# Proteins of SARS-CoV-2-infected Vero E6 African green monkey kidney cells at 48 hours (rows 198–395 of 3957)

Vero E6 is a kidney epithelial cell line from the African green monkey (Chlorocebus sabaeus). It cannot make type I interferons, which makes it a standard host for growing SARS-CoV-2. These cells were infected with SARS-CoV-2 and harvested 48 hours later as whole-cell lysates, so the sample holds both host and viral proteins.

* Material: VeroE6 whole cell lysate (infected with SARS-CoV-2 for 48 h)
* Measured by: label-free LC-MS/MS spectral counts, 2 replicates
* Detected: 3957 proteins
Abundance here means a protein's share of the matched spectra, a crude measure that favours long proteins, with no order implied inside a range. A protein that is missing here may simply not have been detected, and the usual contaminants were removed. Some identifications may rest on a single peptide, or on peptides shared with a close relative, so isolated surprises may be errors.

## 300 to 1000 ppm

| gene or accession | protein name | organism |
| --- | --- | --- |
| XP_007961426.1 | PREDICTED nucleolar RNA helicase 2 | Chlorocebus sabaeus |
| XP_007962166.1 | PREDICTED alpha-centractin | Chlorocebus sabaeus |
| XP_007962436.1 | PREDICTED thioredoxin-dependent peroxide reductase, mitochondrial | Chlorocebus sabaeus |
| XP_007962497.1 | PREDICTED ATP synthase subunit O, mitochondrial | Chlorocebus sabaeus |
| XP_007962510.1 | PREDICTED trifunctional purine biosynthetic protein adenosine-3 | Chlorocebus sabaeus |
| XP_007962764.1 | PREDICTED UDP-glucoseglycoprotein glucosyltransferase 1 | Chlorocebus sabaeus |
| XP_007963141.1 | PREDICTED L-lactate dehydrogenase A chain | Chlorocebus sabaeus |
| XP_007963631.1 | PREDICTED heterogeneous nuclear ribonucleoprotein A3 | Chlorocebus sabaeus |
| XP_007963872.1 | PREDICTED unconventional myosin-Ib isoform X1 | Chlorocebus sabaeus |
| XP_007963930.1 | PREDICTED splicing factor 3B subunit 1 isoform X1 | Chlorocebus sabaeus |
| XP_007963939.1 | PREDICTED 10 kDa heat shock protein, mitochondrial isoform X4 | Chlorocebus sabaeus |
| XP_007964075.1 | PREDICTED nucleolar protein 58 isoform X1 | Chlorocebus sabaeus |
| XP_007964437.1 | PREDICTED actin-related protein 2\3 complex subunit 2 isoform X1 | Chlorocebus sabaeus |
| XP_007965171.1 | PREDICTED septin-2 | Chlorocebus sabaeus |
| XP_007965173.1 | PREDICTED vigilin | Chlorocebus sabaeus |
| XP_007965538.1 | PREDICTED chromodomain-helicase-DNA-binding protein 4 isoform X1 | Chlorocebus sabaeus |
| XP_007965690.1 | PREDICTED carbonyl reductase | Chlorocebus sabaeus |
| XP_007965967.1 | PREDICTED microsomal glutathione S-transferase 1 isoform X1 | Chlorocebus sabaeus |
| XP_007966314.1 | PREDICTED dynamin-1-like protein isoform X1 | Chlorocebus sabaeus |
| XP_007966396.1 | PREDICTED gelsolin isoform X1 | Chlorocebus sabaeus |
| XP_007966436.1 | PREDICTED serine\threonine-protein phosphatase PP1-alpha catalytic subunit | Chlorocebus sabaeus |
| XP_007966626.1 | PREDICTED proteasome-associated protein ECM29 homolog isoform X1 | Chlorocebus sabaeus |
| XP_007966855.1 | PREDICTED aldehyde dehydrogenase X, mitochondrial isoform X1 | Chlorocebus sabaeus |
| XP_007967056.1 | PREDICTED stomatin-like protein 2, mitochondrial | Chlorocebus sabaeus |
| XP_007968225.1 | PREDICTED macrophage-capping protein | Chlorocebus sabaeus |
| XP_007968332.1 | PREDICTED mannosyl-oligosaccharide glucosidase | Chlorocebus sabaeus |
| XP_007968444.1 | PREDICTED sepiapterin reductase | Chlorocebus sabaeus |
| XP_007968569.1 | PREDICTED glutamine--fructose-6-phosphate aminotransferase [isomerizing] 1 isoform X1 | Chlorocebus sabaeus |
| XP_007968622.1 | PREDICTED actin-related protein 2 | Chlorocebus sabaeus |
| XP_007968626.1 | PREDICTED ras-related protein Rab-1A isoform X1 | Chlorocebus sabaeus |
| XP_007968663.1 | PREDICTED malate dehydrogenase, cytoplasmic | Chlorocebus sabaeus |
| XP_007969259.1 | PREDICTED serine\threonine-protein phosphatase PP1-beta catalytic subunit | Chlorocebus sabaeus |
| XP_007969437.1 | PREDICTED trifunctional enzyme subunit beta, mitochondrial | Chlorocebus sabaeus |
| XP_007969618.1 | PREDICTED ATP-dependent RNA helicase DDX1 | Chlorocebus sabaeus |
| XP_007969707.1 | PREDICTED 14-3-3 protein theta | Chlorocebus sabaeus |
| XP_007969867.1 | PREDICTED mitochondrial inner membrane protein | Chlorocebus sabaeus |
| XP_007969891.1 | PREDICTED 40S ribosomal protein SA isoform X1 | Chlorocebus sabaeus |
| XP_007970972.1 | PREDICTED serine\arginine-rich splicing factor 3 | Chlorocebus sabaeus |
| XP_007971027.1 | PREDICTED 60S ribosomal protein L10a | Chlorocebus sabaeus |
| XP_007971148.1 | PREDICTED 40S ribosomal protein S18 | Chlorocebus sabaeus |
| XP_007971294.1 | PREDICTED chloride intracellular channel protein 1 | Chlorocebus sabaeus |
| XP_007971673.1 | PREDICTED histone H1.4 | Chlorocebus sabaeus |
| XP_007971941.1 | PREDICTED thioredoxin domain-containing protein 5 | Chlorocebus sabaeus |
| XP_007972113.1 | PREDICTED uncharacterized protein LOC103222369 | Chlorocebus sabaeus |
| XP_007972244.1 | PREDICTED 3-ketoacyl-CoA thiolase, mitochondrial | Chlorocebus sabaeus |
| XP_007972380.1 | PREDICTED dipeptidyl peptidase 3 | Chlorocebus sabaeus |
| XP_007972678.1 | PREDICTED ubiquitin carboxyl-terminal hydrolase 14 isoform X1 | Chlorocebus sabaeus |
| XP_007972722.1 | PREDICTED myosin regulatory light chain 12B | Chlorocebus sabaeus |
| XP_007973084.1 | PREDICTED microtubule-associated protein 1B isoform X1 | Chlorocebus sabaeus |
| XP_007973162.1 | PREDICTED transportin-1 isoform X1 | Chlorocebus sabaeus |
| XP_007973506.1 | PREDICTED AP-1 complex subunit beta-1 isoform X1 | Chlorocebus sabaeus |
| XP_007973767.1 | PREDICTED tRNA-splicing ligase RtcB homolog | Chlorocebus sabaeus |
| XP_007973902.1 | PREDICTED galectin-1 | Chlorocebus sabaeus |
| XP_007973951.1 | PREDICTED probable ATP-dependent RNA helicase DDX17 isoform X1 | Chlorocebus sabaeus |
| XP_007974518.1 | PREDICTED LOW QUALITY PROTEIN eukaryotic translation initiation factor 3 subunit L | Chlorocebus sabaeus |
| XP_007974524.1 | PREDICTED NADH-cytochrome b5 reductase 3 | Chlorocebus sabaeus |
| XP_007974682.1 | PREDICTED coatomer subunit alpha isoform X1 | Chlorocebus sabaeus |
| XP_007975196.1 | PREDICTED tropomyosin alpha-3 chain isoform X8 | Chlorocebus sabaeus |
| XP_007975340.1 | PREDICTED protein S100-A10 isoform X2 | Chlorocebus sabaeus |
| XP_007975552.1 | PREDICTED D-3-phosphoglycerate dehydrogenase | Chlorocebus sabaeus |
| XP_007976449.1 | PREDICTED medium-chain specific acyl-CoA dehydrogenase, mitochondrial | Chlorocebus sabaeus |
| XP_007977187.1 | PREDICTED 40S ribosomal protein S8 isoform X1 | Chlorocebus sabaeus |
| XP_007977747.1 | PREDICTED histone-binding protein RBBP4 isoform X1 | Chlorocebus sabaeus |
| XP_007978254.1 | PREDICTED UDP-glucose 4-epimerase isoform X1 | Chlorocebus sabaeus |
| XP_007978309.1 | PREDICTED cell division control protein 42 homolog isoform X1 | Chlorocebus sabaeus |
| XP_007978395.1 | PREDICTED dolichyl-diphosphooligosaccharide--protein glycosyltransferase 48 kDa subunit isoform X1 | Chlorocebus sabaeus |
| XP_007978464.1 | PREDICTED E3 ubiquitin-protein ligase UBR4 isoform X1 | Chlorocebus sabaeus |
| XP_007978874.1 | PREDICTED protein DJ-1 | Chlorocebus sabaeus |
| XP_007979397.1 | PREDICTED 6-phosphogluconate dehydrogenase, decarboxylating | Chlorocebus sabaeus |
| XP_007979624.1 | PREDICTED 2-oxoglutarate dehydrogenase, mitochondrial isoform X3 | Chlorocebus sabaeus |
| XP_007979690.1 | PREDICTED biliverdin reductase A isoform X1 | Chlorocebus sabaeus |
| XP_007979717.1 | PREDICTED proteasome subunit alpha type-2 | Chlorocebus sabaeus |
| XP_007979981.1 | PREDICTED 3-hydroxyisobutyrate dehydrogenase, mitochondrial | Chlorocebus sabaeus |
| XP_007980076.1 | PREDICTED insulin-like growth factor 2 mRNA-binding protein 3 isoform X1 | Chlorocebus sabaeus |
| XP_007980164.1 | PREDICTED 40S ribosomal protein S2 isoform X1 | Chlorocebus sabaeus |
| XP_007980205.1 | PREDICTED adseverin | Chlorocebus sabaeus |
| XP_007981898.1 | PREDICTED nuclear pore complex protein Nup205 | Chlorocebus sabaeus |
| XP_007982180.1 | PREDICTED heat shock protein 75 kDa, mitochondrial | Chlorocebus sabaeus |
| XP_007982377.1 | PREDICTED glutamine--tRNA ligase isoform X1 | Chlorocebus sabaeus |
| XP_007983632.1 | PREDICTED ras-related protein Rab-7a | Chlorocebus sabaeus |
| XP_007983633.1 | PREDICTED dolichyl-diphosphooligosaccharide--protein glycosyltransferase subunit 1 | Chlorocebus sabaeus |
| XP_007984149.1 | PREDICTED ribosomal L1 domain-containing protein 1-like | Chlorocebus sabaeus |
| XP_007984416.1 | PREDICTED coatomer subunit gamma-1 | Chlorocebus sabaeus |
| XP_007984461.1 | PREDICTED phosphoenolpyruvate carboxykinase | Chlorocebus sabaeus |
| XP_007984481.1 | PREDICTED proteasome activator complex subunit 1 | Chlorocebus sabaeus |
| XP_007984486.1 | PREDICTED proteasome activator complex subunit 2 | Chlorocebus sabaeus |
| XP_007984487.1 | PREDICTED importin-4 | Chlorocebus sabaeus |
| XP_007984894.1 | PREDICTED 26S protease regulatory subunit 10B | Chlorocebus sabaeus |
| XP_007984940.1 | PREDICTED galectin-3 | Chlorocebus sabaeus |
| XP_007985129.1 | PREDICTED nesprin-2 isoform X1 | Chlorocebus sabaeus |
| XP_007985285.1 | PREDICTED alpha-actinin-1 isoform X1 | Chlorocebus sabaeus |
| XP_007986456.1 | PREDICTED LOW QUALITY PROTEIN poly | Chlorocebus sabaeus |
| XP_007986539.1 | PREDICTED calpain-2 catalytic subunit isoform X1 | Chlorocebus sabaeus |
| XP_007986596.1 | PREDICTED bifunctional glutamate\proline--tRNA ligase isoform X1 | Chlorocebus sabaeus |
| XP_007987270.1 | PREDICTED eukaryotic translation initiation factor 3 subunit C | Chlorocebus sabaeus |
| XP_007987371.1 | PREDICTED peptidyl-prolyl cis-trans isomerase B | Chlorocebus sabaeus |
| XP_007987983.1 | PREDICTED major vault protein | Chlorocebus sabaeus |
| XP_007988074.1 | PREDICTED HEAT repeat-containing protein 1 | Chlorocebus sabaeus |
| XP_007988126.1 | PREDICTED fumarate hydratase, mitochondrial | Chlorocebus sabaeus |
| XP_007988586.1 | PREDICTED isocitrate dehydrogenase | Chlorocebus sabaeus |
| XP_007988939.1 | PREDICTED FACT complex subunit SPT16 | Chlorocebus sabaeus |
| XP_007989623.1 | PREDICTED ATP-dependent RNA helicase DDX3X isoform X1 | Chlorocebus sabaeus |
| XP_007990111.1 | PREDICTED moesin isoform X1 | Chlorocebus sabaeus |
| XP_007990259.1 | PREDICTED 40S ribosomal protein S4, X isoform | Chlorocebus sabaeus |
| XP_007990288.1 | PREDICTED vacuolar protein sorting-associated protein 35 isoform X1 | Chlorocebus sabaeus |
| XP_007990865.1 | PREDICTED apoptosis-inducing factor 1, mitochondrial isoform X1 | Chlorocebus sabaeus |
| XP_007990934.1 | PREDICTED LOW QUALITY PROTEIN hypoxanthine-guanine phosphoribosyltransferase | Chlorocebus sabaeus |
| XP_007991361.1 | PREDICTED glucose-6-phosphate 1-dehydrogenase isoform X6 | Chlorocebus sabaeus |
| XP_007991734.1 | PREDICTED aspartate aminotransferase, mitochondrial | Chlorocebus sabaeus |
| XP_007991866.1 | PREDICTED splicing factor 3B subunit 3 | Chlorocebus sabaeus |
| XP_007991984.1 | PREDICTED 26S proteasome non-ATPase regulatory subunit 7 | Chlorocebus sabaeus |
| XP_007992151.1 | PREDICTED peroxiredoxin-5, mitochondrial isoform X1 | Chlorocebus sabaeus |
| XP_007992550.1 | PREDICTED adenine phosphoribosyltransferase isoform X1 | Chlorocebus sabaeus |
| XP_007992807.1 | PREDICTED 40S ribosomal protein S15 isoform X1 | Chlorocebus sabaeus |
| XP_007993172.1 | PREDICTED far upstream element-binding protein 2 isoform X1 | Chlorocebus sabaeus |
| XP_007993302.1 | PREDICTED ELAV-like protein 1 | Chlorocebus sabaeus |
| XP_007993315.1 | PREDICTED ras-related protein Rab-11B | Chlorocebus sabaeus |
| XP_007994664.1 | PREDICTED calpain small subunit 1 | Chlorocebus sabaeus |
| XP_007994911.1 | PREDICTED heterogeneous nuclear ribonucleoprotein L isoform X1 | Chlorocebus sabaeus |
| XP_007994973.1 | PREDICTED 40S ribosomal protein S16 | Chlorocebus sabaeus |
| XP_007994995.1 | PREDICTED 26S protease regulatory subunit 6B | Chlorocebus sabaeus |
| XP_007995345.1 | PREDICTED mitochondrial import receptor subunit TOM40 homolog | Chlorocebus sabaeus |
| XP_007995673.1 | PREDICTED ruvB-like 2 isoform X1 | Chlorocebus sabaeus |
| XP_007996126.1 | PREDICTED AP-2 complex subunit alpha-2 isoform X1 | Chlorocebus sabaeus |
| XP_007996219.1 | PREDICTED 40S ribosomal protein S9 | Chlorocebus sabaeus |
| XP_007996386.1 | PREDICTED splicing factor U2AF 65 kDa subunit isoform X1 | Chlorocebus sabaeus |
| XP_007996650.1 | PREDICTED transcription intermediary factor 1-beta isoform X1 | Chlorocebus sabaeus |
| XP_007996684.1 | PREDICTED FACT complex subunit SSRP1 | Chlorocebus sabaeus |
| XP_007997630.1 | PREDICTED inorganic pyrophosphatase 2, mitochondrial isoform X1 | Chlorocebus sabaeus |
| XP_007997666.1 | PREDICTED hydroxyacyl-coenzyme A dehydrogenase, mitochondrial | Chlorocebus sabaeus |
| XP_007997707.1 | PREDICTED 26S protease regulatory subunit 6A isoform X1 | Chlorocebus sabaeus |
| XP_007998156.1 | PREDICTED rho GTPase-activating protein 1 isoform X1 | Chlorocebus sabaeus |
| XP_007998171.1 | PREDICTED 40S ribosomal protein S3a | Chlorocebus sabaeus |
| XP_007999065.1 | PREDICTED 60S ribosomal protein L7 | Chlorocebus sabaeus |
| XP_007999199.1 | PREDICTED carbonic anhydrase 2 | Chlorocebus sabaeus |
| XP_007999543.1 | PREDICTED eukaryotic translation initiation factor 3 subunit E isoform X1 | Chlorocebus sabaeus |
| XP_007999585.1 | PREDICTED 40S ribosomal protein S17 | Chlorocebus sabaeus |
| XP_008000069.1 | PREDICTED 60S ribosomal protein L12 | Chlorocebus sabaeus |
| XP_008000302.1 | PREDICTED LOW QUALITY PROTEIN 6-phosphofructokinase type C | Chlorocebus sabaeus |
| XP_008000411.1 | PREDICTED ATP synthase subunit gamma, mitochondrial isoform X1 | Chlorocebus sabaeus |
| XP_008000591.1 | PREDICTED caprin-1 | Chlorocebus sabaeus |
| XP_008000914.1 | PREDICTED kinesin-1 heavy chain | Chlorocebus sabaeus |
| XP_008001797.1 | PREDICTED LOW QUALITY PROTEIN myosin light polypeptide 6 | Chlorocebus sabaeus |
| XP_008001802.1 | PREDICTED extended synaptotagmin-1 isoform X1 | Chlorocebus sabaeus |
| XP_008001934.1 | PREDICTED serine hydroxymethyltransferase, mitochondrial isoform X3 | Chlorocebus sabaeus |
| XP_008001986.1 | PREDICTED dynactin subunit 2 isoform X1 | Chlorocebus sabaeus |
| XP_008002532.1 | PREDICTED phosphate carrier protein, mitochondrial | Chlorocebus sabaeus |
| XP_008002778.1 | PREDICTED coronin-1C isoform X1 | Chlorocebus sabaeus |
| XP_008002939.1 | PREDICTED aldehyde dehydrogenase, mitochondrial isoform X1 | Chlorocebus sabaeus |
| XP_008002949.1 | PREDICTED endoplasmic reticulum resident protein 29 isoform X1 | Chlorocebus sabaeus |
| XP_008003422.1 | PREDICTED GTP-binding nuclear protein Ran isoform X1 | Chlorocebus sabaeus |
| XP_008003570.1 | PREDICTED proliferation-associated protein 2G4 | Chlorocebus sabaeus |
| XP_008003752.1 | PREDICTED 40S ribosomal protein S13 | Chlorocebus sabaeus |
| XP_008004893.1 | PREDICTED 60S ribosomal protein L7a-like | Chlorocebus sabaeus |
| XP_008005441.1 | PREDICTED importin-7 isoform X1 | Chlorocebus sabaeus |
| XP_008006083.1 | PREDICTED proteasome subunit beta type-1 | Chlorocebus sabaeus |
| XP_008006352.1 | PREDICTED eukaryotic translation initiation factor 5B isoform X1 | Chlorocebus sabaeus |
| XP_008007438.1 | PREDICTED 26S proteasome non-ATPase regulatory subunit 13 | Chlorocebus sabaeus |
| XP_008007513.1 | PREDICTED nucleosome assembly protein 1-like 4 isoform X3 | Chlorocebus sabaeus |
| XP_008007621.1 | PREDICTED programmed cell death 6-interacting protein isoform X2 | Chlorocebus sabaeus |
| XP_008007746.1 | PREDICTED stress-induced-phosphoprotein 1 | Chlorocebus sabaeus |
| XP_008007940.1 | PREDICTED nuclear pore complex protein Nup160 | Chlorocebus sabaeus |
| XP_008008107.1 | PREDICTED myb-binding protein 1A isoform X1 | Chlorocebus sabaeus |
| XP_008008206.1 | PREDICTED complement component 1 Q subcomponent-binding protein, mitochondrial | Chlorocebus sabaeus |
| XP_008008286.1 | PREDICTED LOW QUALITY PROTEIN very long-chain specific acyl-CoA dehydrogenase, mitochondrial | Chlorocebus sabaeus |
| XP_008008490.1 | PREDICTED myosin-10 isoform X1 | Chlorocebus sabaeus |
| XP_008009138.1 | PREDICTED elongation factor 1-alpha 2 | Chlorocebus sabaeus |
| XP_008009258.1 | PREDICTED AP-2 complex subunit beta isoform X1 | Chlorocebus sabaeus |
| XP_008009632.1 | PREDICTED nucleoside diphosphate kinase A | Chlorocebus sabaeus |
| XP_008009735.1 | PREDICTED integrin alpha-3 isoform X1 | Chlorocebus sabaeus |
| XP_008009989.1 | PREDICTED ATP synthase subunit d, mitochondrial | Chlorocebus sabaeus |
| XP_008010214.1 | PREDICTED 26S proteasome non-ATPase regulatory subunit 12 isoform X1 | Chlorocebus sabaeus |
| XP_008010270.1 | PREDICTED probable ATP-dependent RNA helicase DDX5 | Chlorocebus sabaeus |
| XP_008010427.1 | PREDICTED vesicle-fusing ATPase isoform X2 | Chlorocebus sabaeus |
| XP_008010555.1 | PREDICTED glycylpeptide N-tetradecanoyltransferase 1 | Chlorocebus sabaeus |
| XP_008010765.1 | PREDICTED proteasome activator complex subunit 3 isoform X1 | Chlorocebus sabaeus |
| XP_008010851.1 | PREDICTED ras-related protein Rab-5C isoform X1 | Chlorocebus sabaeus |
| XP_008011015.1 | PREDICTED 26S proteasome non-ATPase regulatory subunit 3 | Chlorocebus sabaeus |
| XP_008011381.1 | PREDICTED E3 ubiquitin-protein ligase RNF213 isoform X1 | Chlorocebus sabaeus |
| XP_008011476.1 | PREDICTED THO complex subunit 4 | Chlorocebus sabaeus |
| XP_008012480.1 | PREDICTED lamin-B1 | Chlorocebus sabaeus |
| XP_008012609.1 | PREDICTED voltage-dependent anion-selective channel protein 1 isoform X2 | Chlorocebus sabaeus |
| XP_008012745.1 | PREDICTED catenin alpha-1 isoform X1 | Chlorocebus sabaeus |
| XP_008013230.1 | PREDICTED LOW QUALITY PROTEIN annexin A6 | Chlorocebus sabaeus |
| XP_008013447.1 | PREDICTED arginine--tRNA ligase, cytoplasmic | Chlorocebus sabaeus |
| XP_008013706.1 | PREDICTED LOW QUALITY PROTEIN heterogeneous nuclear ribonucleoprotein H | Chlorocebus sabaeus |
| XP_008013783.1 | PREDICTED guanine nucleotide-binding protein subunit beta-2-like 1 | Chlorocebus sabaeus |
| XP_008013956.1 | PREDICTED electron transfer flavoprotein subunit alpha, mitochondrial isoform X1 | Chlorocebus sabaeus |
| XP_008015806.1 | PREDICTED 60S ribosomal protein L9 | Chlorocebus sabaeus |
| XP_008015933.1 | PREDICTED putative pre-mRNA-splicing factor ATP-dependent RNA helicase DHX15 | Chlorocebus sabaeus |
| XP_008015992.1 | PREDICTED protein-glutamine gamma-glutamyltransferase 2 | Chlorocebus sabaeus |
| XP_008016438.1 | PREDICTED beta-glucuronidase | Chlorocebus sabaeus |
| XP_008016505.1 | PREDICTED LOW QUALITY PROTEIN general transcription factor II-I | Chlorocebus sabaeus |
| XP_008016559.1 | PREDICTED NADPH--cytochrome P450 reductase isoform X1 | Chlorocebus sabaeus |
| XP_008017265.1 | PREDICTED glycogen phosphorylase, brain form isoform X1 | Chlorocebus sabaeus |
| XP_008017851.1 | PREDICTED ADP\ATP translocase 3 | Chlorocebus sabaeus |
| XP_008019332.1 | PREDICTED hypoxia up-regulated protein 1 isoform X1 | Chlorocebus sabaeus |
| YP_009725304.1 |  | Severe acute respiratory syndrome coronavirus 2 |